fbp2 Fructose-bisphosphatase in Danio rerio

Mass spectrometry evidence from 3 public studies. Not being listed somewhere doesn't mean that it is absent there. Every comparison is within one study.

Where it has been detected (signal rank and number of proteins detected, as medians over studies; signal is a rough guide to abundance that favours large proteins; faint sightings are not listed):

* larva	no. 1300 of 6000 (1 study)
* larval trunk	no. 1500 of 5700 (1 study)
* embryo	no. 2600 of 7700 (1 study)